Escherichia coli btuF (Vitamin B12-binding protein) [P37028]

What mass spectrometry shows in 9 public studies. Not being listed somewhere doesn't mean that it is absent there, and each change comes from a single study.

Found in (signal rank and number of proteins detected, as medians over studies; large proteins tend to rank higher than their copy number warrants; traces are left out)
* cultured cells: #1200 of 2300 (4 studies, 1000 to 1600)
* biofilm: #1500 of 2500 (1 study)
* cultured cells (Escherichia coli with Escherichia virus T7): #1700 of 2700 (1 study)

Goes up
* fur ryhB double deletion vs wild type, anaerobic growth — uropathogenic Escherichia coli CFT073 cells grown in MOPS glucose minimal medium — 1.5-fold (n=3)
* 90 min outgrowth vs stationary phase (0 min) — Escherichia coli K-12 cells growing in LB — 11-fold (n=2)
* stationary phase (22 h) vs exponential phase (3 h) — Escherichia coli BLR(DE3) cells grown in Luria Bertani broth — 5.8-fold (n=5)